NUP100 (Nucleoporin NUP100/NSP100), Saccharomyces cerevisiae [Q02629]

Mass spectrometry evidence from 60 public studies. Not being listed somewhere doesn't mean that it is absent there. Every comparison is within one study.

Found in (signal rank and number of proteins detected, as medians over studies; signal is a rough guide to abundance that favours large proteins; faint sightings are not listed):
• cultured cells — #1700 of 3500 (53 studies, middle half 1400 to 2000)

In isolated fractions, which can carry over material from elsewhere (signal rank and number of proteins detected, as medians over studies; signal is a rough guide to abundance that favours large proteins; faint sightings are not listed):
• cultured cells, 6,000 g pellet — #620 of 4000 (1 study)
• cultured cells, 3,000 g pellet — #910 of 3900 (1 study)
• cultured cells, mitochondria — #880 of 3000 (1 study)
• cultured cells, chromatin — #1100 of 4300 (2 studies, 940 to 1200)
• cultured cells, 1,000 g pellet — #1200 of 3900 (1 study)

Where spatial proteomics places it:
• nuclear envelope — yeast cells

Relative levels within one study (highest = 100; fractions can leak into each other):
• fractions of cultured cells: crude membranes 100, whole 84, ER membranes, Rtn1 immunoisolation 58, carbonate-washed membranes 52
• fractions of cultured cells: 6,000 g pellet 100, 3,000 g pellet 75, 1,000 g pellet 49, 12,000 g pellet 23, down to cytosol 2

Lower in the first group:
• Zeocin vs untreated, in wild-type cells [chromatin fraction of alpha-factor G1-arrested Saccharomyces cerevisiae cells]: 1.9x (n=3)
• 37 °C vs 23 °C in wild type [mitochondria isolated from Saccharomyces cerevisiae YPH499 cells]: 1.7x (n=4)

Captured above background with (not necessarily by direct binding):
• Atg1-3GFP pull-down in atg11 deletion cells vs GFP alone [anti-GFP pull-downs from phosphate-starved (8 h) Saccharomyces cerevisiae cells]: 3.4x (n=4)

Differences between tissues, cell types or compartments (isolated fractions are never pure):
• pellet vs supernatant fraction, unstressed [high-speed sedimentation fractions of cross-linked lysate of Saccharomyces cerevisiae cells expressing Myc-tagged Tpk3]: 5.5x higher (n=3)

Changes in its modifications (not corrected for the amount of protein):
• S730 phosphorylation (Q02629): 8 days of starvation vs exponential growth, both untreated [Saccharomyces cerevisiae cells grown in SD medium]: quantified only in day 8 untreated (n=3)
• S743 phosphorylation (Q02629): nitrogen starvation vs exponential growth, wild type [Saccharomyces cerevisiae wild-type cells grown in synthetic dextrose complete medium]: 1.9x higher (n=6)
• S763 phosphorylation (Q02629): 8 days of starvation vs exponential growth, both untreated [Saccharomyces cerevisiae cells grown in SD medium]: 9.5x higher (n=3)
• S763 phosphorylation (Q02629): starvation vs exponential growth [Saccharomyces cerevisiae BY4741 cells]: 8.7x higher (n=2)
• S783 phosphorylation (Q02629): 8 days of starvation vs exponential growth, both untreated [Saccharomyces cerevisiae cells grown in SD medium]: 5.1x lower (n=3)
• S783 phosphorylation (Q02629): starvation vs exponential growth [Saccharomyces cerevisiae BY4741 cells]: 2.6x lower (n=2)
• T776 phosphorylation (Q02629): 8 days of starvation vs exponential growth, both untreated [Saccharomyces cerevisiae cells grown in SD medium]: 36x higher (n=3)
• T776 phosphorylation (Q02629): starvation vs exponential growth [Saccharomyces cerevisiae BY4741 cells]: 13x higher (n=2)